**rplJ, Large ribosomal subunit protein uL10, Vibrio cholerae [Q9KV32]**

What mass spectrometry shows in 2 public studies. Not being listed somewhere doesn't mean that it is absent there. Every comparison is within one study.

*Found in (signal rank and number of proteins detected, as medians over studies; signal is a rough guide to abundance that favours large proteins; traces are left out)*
- cultured cells | rank 120 of 2200 (1 study)

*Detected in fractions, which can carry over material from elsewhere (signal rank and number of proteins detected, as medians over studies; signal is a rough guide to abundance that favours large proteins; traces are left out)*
- cultured cells, membranes | rank 390 of 1700 (1 study)

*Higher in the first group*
- Vibrio cholerae cells | luxO and hapR double knockout vs luxO knockout | 1.7× (n=4)

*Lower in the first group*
- Vibrio cholerae cells | rpoN knockout vs wild type | 1.6× (n=4)
- Vibrio cholerae cells | luxO knockout vs wild type | 1.5× (n=4)
- Vibrio cholerae N16961 cells | hapR complemented vs parent strain | 1.3× (n=4)